Title: SOL2 (6-phosphogluconolactonase-like protein 2), Saccharomyces cerevisiae

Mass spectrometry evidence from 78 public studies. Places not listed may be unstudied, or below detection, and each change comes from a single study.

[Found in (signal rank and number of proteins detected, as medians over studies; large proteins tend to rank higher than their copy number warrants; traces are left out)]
- meiotic cells [rank 700 of 2600 (1 study)]
- colonies [rank 940 of 2500 (1 study)]
- cultured cells [rank 1200 of 3100 (70 studies, middle half 910 to 1400)]

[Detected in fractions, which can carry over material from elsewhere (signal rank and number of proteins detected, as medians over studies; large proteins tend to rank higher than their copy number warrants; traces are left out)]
- cultured cells, soluble fraction [rank 600 of 2700 (1 study)]

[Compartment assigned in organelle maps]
- cytosol [yeast cells]

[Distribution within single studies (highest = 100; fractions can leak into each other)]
- fractions of cultured cells: cytosol 100, 78,000 g pellet 67, 24,000 g pellet 48, 12,000 g pellet 41, down to 1,000 g pellet 24

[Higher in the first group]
- tunicamycin (4 h) vs untreated [wild-type Saccharomyces cerevisiae cells grown in SCD medium]: 1.5x (n=4)
- tunicamycin (4 h) vs untreated, in rpn4 deletion cells [wild-type Saccharomyces cerevisiae cells grown in SCD medium]: 1.6x (n=4)
- 42 °C for 30 min then recovery at 25 °C vs 25 °C [soluble fraction of Saccharomyces cerevisiae cultures]: 1.9x (n=3)
- 46 °C for 30 min vs 25 °C [soluble fraction of Saccharomyces cerevisiae cultures]: 1.9x (n=3)
- 10 h vs 0 h in sporulation medium [diploid SK1 budding yeast cells]: 1.6x (n=3)
- spe1 deletion vs wild type, both under 6 h nitrogen starvation [Saccharomyces cerevisiae BY4741 yeast cells]: 1.6x (n=4)
- 8 mM DTT (2 h) vs untreated [whole-cell homogenate of Saccharomyces cerevisiae (strain SSY122) cells grown in SCD medium]: 1.7x (n=3)
- ethanol vs glucose as carbon source, wild type [Saccharomyces cerevisiae cells]: 1.9x (n=4)
- 37 °C vs 23 °C in wild type [mitochondria isolated from Saccharomyces cerevisiae YPH499 cells]: 3x (n=4)

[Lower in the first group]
- prior heat shock vs no heat shock, 1 h glucose starvation [haploid Saccharomyces cerevisiae cells grown in SCD medium]: 1.9x (n=4)

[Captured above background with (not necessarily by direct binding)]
- His-Hsp90-Bpa pull-down vs untagged strain pull-down [cobalt-affinity pull-downs from UV-irradiated Saccharomyces cerevisiae W303 cells]: quantified only in Hsp90-Bpa (n=3)

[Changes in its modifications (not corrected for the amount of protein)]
- S42 phosphorylation (P37262): 8 days of starvation vs exponential growth, both untreated [Saccharomyces cerevisiae cells grown in SD medium]: quantified only in day 8 untreated (n=3)
- S42 phosphorylation (P37262): starvation vs exponential growth [Saccharomyces cerevisiae BY4741 cells]: 15x higher (n=2)
- S64 phosphorylation (P37262): rim15 deletion vs wild type, both treated with rapamycin for 1 h [Saccharomyces cerevisiae cells grown in synthetic dextrose complete medium]: 2.7x lower (n=3)
- S75 phosphorylation (P37262): nitrogen starvation vs exponential growth, wild type [Saccharomyces cerevisiae wild-type cells grown in synthetic dextrose complete medium]: 1.5x higher (n=6)